## Protein content of 20S particle fractions from Escherichia coli K-12 with cytoplasmic RNase E (rows 1–191 of 1148)

The rneΔMTS strain makes an RNase E lacking its membrane-targeting sequence, so the RNA degradosome sits in the cytoplasm rather than on the inner membrane. This mutant accumulates aberrant particles sedimenting near 20S, thought to be damaged intermediates of small ribosomal subunit assembly. Proteins were extracted from the 20S region of sucrose gradients.

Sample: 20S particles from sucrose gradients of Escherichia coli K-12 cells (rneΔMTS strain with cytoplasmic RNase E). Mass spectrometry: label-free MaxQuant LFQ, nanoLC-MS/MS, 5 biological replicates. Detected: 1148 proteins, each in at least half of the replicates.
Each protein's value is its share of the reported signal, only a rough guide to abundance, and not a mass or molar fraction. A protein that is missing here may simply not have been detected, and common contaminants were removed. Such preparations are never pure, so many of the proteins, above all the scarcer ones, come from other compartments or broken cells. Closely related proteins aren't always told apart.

* groEL [P0A6F5]; 11%
* aceE [P0AFG8]; 8.8%
* tufB/tufA [P0CE48]; 6.1%
* rpsD [P0A7V8]; 2.8%
* rpoC [P0A8T7]; 2.5%
* rpoB [P0A8V2]; 2.1%
* rpsG [P02359]; 2%
* rpsA [P0AG67]; 1.9%
* gadB [P69910]; 1.9%
* fusA [P0A6M8]; 1.5%
* aceA [P0A9G6]; 1.5%
* gapA [P0A9B2]; 1.5%
* rpoA [P0A7Z4]; 1.4%
* lpdA [P0A9P0]; 1.2%
* tig [P0A850]; 1.2%
* adhE [P0A9Q7]; 1.2%
* pnp [P05055]; 1.1%
* atpA [P0ABB0]; 1.1%
* rpsM [P0A7S9]; 0.92%
* rpsC [P0A7V3]; 0.88%
* dnaK [P0A6Y8]; 0.86%
* sucB [P0AFG6]; 0.85%
* rpsE [P0A7W1]; 0.84%
* rpsH [P0A7W7]; 0.81%
* infC [P0A707]; 0.78%
* rpsP [P0A7T3]; 0.76%
* prs [P0A717]; 0.76%
* rpsF [C4ZR77]; 0.72%
* rpsB [P0A7V0]; 0.71%
* rpsK [P0A7R9]; 0.7%
* atpD [P0ABB4]; 0.67%
* glnA [P0A9C5]; 0.67%
* tsf [P0A6P1]; 0.64%
* rpsI [P0A7X3]; 0.6%
* pgk [P0A799]; 0.57%
* eno [P0A6P9]; 0.56%
* tnaA [P0A853]; 0.55%
* rpsO [P0ADZ4]; 0.52%
* rpsJ [P0A7R5]; 0.5%
* ahpC [P0AE08]; 0.44%
* rsmC [P39406]; 0.43%
* ppiD [P0ADY1]; 0.43%
* rimM [P0A7X6]; 0.43%
* gnd [P00350]; 0.4%
* fdoG [P32176]; 0.4%
* ackA [P0A6A3]; 0.4%
* rplI [P0A7R1]; 0.38%
* pta [P0A9M8]; 0.36%
* rpsL [P0A7S3]; 0.33%
* typA [P32132]; 0.33%
* clpB [P63284]; 0.32%
* prfB [P07012]; 0.31%
* rpsT [P0A7U7]; 0.31%
* asnS [P0A8M0]; 0.3%
* pykF [P0AD61]; 0.3%
* sucA [P0AFG3]; 0.3%
* talB [P0A870]; 0.29%
* mukB [P22523]; 0.25%
* dacA [P0AEB2]; 0.25%
* infB [P0A705]; 0.24%
* ydgA [P77804]; 0.24%
* fbaA [P0AB71]; 0.24%
* rpsS [P0A7U3]; 0.24%
* ptsI [P08839]; 0.24%
* rpsR [P0A7T7]; 0.23%
* leuS [P07813]; 0.22%
* nusA [P0AFF6]; 0.21%
* tktA [P27302]; 0.21%
* dps [P0ABT2]; 0.21%
* iscS [P0A6B7]; 0.2%
* rplF [P0AG55]; 0.2%
* fabA [P0A6Q3]; 0.2%
* rplK [P0A7J7]; 0.2%
* rpsQ [P0AG63]; 0.2%
* topA [P06612]; 0.2%
* mscS [P0C0S1]; 0.19%
* glmS [P17169]; 0.19%
* ygiF [P30871]; 0.19%
* acrA [P0AE06]; 0.18%
* rne [P21513]; 0.18%
* proS [P16659]; 0.18%
* fabI [P0AEK4]; 0.18%
* lysS [P0A8N3]; 0.16%
* ftnA [P0A998]; 0.16%
* guaB [P0ADG7]; 0.16%
* fabB [P0A953]; 0.16%
* glyS [P00961]; 0.16%
* atpF [P0ABA0]; 0.15%
* ileS [P00956]; 0.15%
* purA [P0A7D4]; 0.15%
* thrS [P0A8M3]; 0.15%
* pyrG [P0A7E5]; 0.15%
* valS [P07118]; 0.15%
* pheT [P07395]; 0.15%
* gyrA [P0AES4]; 0.14%
* aceB [P08997]; 0.14%
* sodB [P0AGD3]; 0.14%
* greA [P0A6W5]; 0.14%
* crr [P69783]; 0.14%
* rapA [P60240]; 0.14%
* secA [P10408]; 0.13%
* deoD [P0ABP8]; 0.13%
* tolB [P0A855]; 0.13%
* aspS [P21889]; 0.13%
* gltX [P04805]; 0.13%
* yiaF [P0ADK0]; 0.12%
* hldD [P67910]; 0.12%
* atpG [P0ABA6]; 0.12%
* mdh [P61889]; 0.12%
* rbfA [P0A7G2]; 0.12%
* yfiF [P0AGJ5]; 0.12%
* hscA [P0A6Z1]; 0.12%
* gpmA [P62707]; 0.12%
* sodA [P00448]; 0.12%
* rplX [P60624]; 0.12%
* pepB [P37095]; 0.12%
* fabF [P0AAI5]; 0.11%
* fbaB [P0A991]; 0.11%
* rpsN [P0AG59]; 0.11%
* oppA [P23843]; 0.11%
* cydA [P0ABJ9]; 0.11%
* ndh [P00393]; 0.11%
* rplY [P68919]; 0.11%
* fabD [P0AAI9]; 0.11%
* pgi [P0A6T1]; 0.11%
* metG [P00959]; 0.11%
* guaA [P04079]; 0.11%
* tpx [P0A862]; 0.11%
* ppa [P0A7A9]; 0.11%
* pal [P0A912]; 0.11%
* obgE [P42641]; 0.1%
* icd [P08200]; 0.1%
* rnr [P21499]; 0.1%
* gltA [P0ABH7]; 0.099%
* nrdA [P00452]; 0.099%
* gyrB [P0AES6]; 0.099%
* gstA [P0A9D2]; 0.098%
* grpE [P09372]; 0.098%
* pepD [P15288]; 0.096%
* efp [P0A6N4]; 0.096%
* fabG [P0AEK2]; 0.095%
* alaS [P00957]; 0.094%
* damX [P11557]; 0.094%
* rnc [P0A7Y0]; 0.094%
* pflB [P09373]; 0.092%
* ybeZ [P0A9K3]; 0.09%
* sspA [P0ACA3]; 0.09%
* bfr [P0ABD3]; 0.089%
* lon [P0A9M0]; 0.089%
* serS [P0A8L1]; 0.088%
* glpD [P13035]; 0.088%
* nuoF [P31979]; 0.087%
* upp [P0A8F0]; 0.086%
* frr [P0A805]; 0.086%
* fdoH [P0AAJ5]; 0.086%
* htpG [P0A6Z3]; 0.085%
* pckA [P22259]; 0.084%
* mlaD [P64604]; 0.083%
* glnS [P00962]; 0.082%
* ftsH [P0AAI3]; 0.082%
* rpoD [P00579]; 0.082%
* udp [P12758]; 0.08%
* nusG [P0AFG0]; 0.079%
* yfgM [P76576]; 0.079%
* katE [P21179]; 0.078%
* galR [P03024]; 0.077%
* groES [P0A6F9]; 0.077%
* adk [P69441]; 0.077%
* tpiA [P0A858]; 0.075%
* manX [P69797]; 0.074%
* accC [P24182]; 0.074%
* glyA [P0A825]; 0.073%
* ettA [P0A9W3]; 0.073%
* secB [P0AG86]; 0.072%
* mreB [P0A9X4]; 0.072%
* fruB [P69811]; 0.071%
* hfq [P0A6X3]; 0.07%
* surA [P0ABZ6]; 0.07%
* aldA [P25553]; 0.069%
* cysK [P0ABK5]; 0.069%
* rpmG [P0A7N9]; 0.068%
* psd [P0A8K1]; 0.067%
* fkpA [P45523]; 0.067%
* gpmI [P37689]; 0.066%
* lipA [P60716]; 0.066%
* metK [P0A817]; 0.065%
* secD [P0AG90]; 0.065%
* acnB [P36683]; 0.064%
* potD [P0AFK9]; 0.064%
* kdsA [P0A715]; 0.063%
* dapD [P0A9D8]; 0.063%

GroEL, the pyruvate dehydrogenase E1 subunit, elongation factor Tu and RNA polymerase subunits rank above most small-subunit ribosomal proteins, which fits a heterogeneous gradient fraction in which large soluble complexes co-sediment with the aberrant particles. Small-subunit proteins such as uS4, uS7 and bS1 and the assembly factors RimM and RsmC are still present.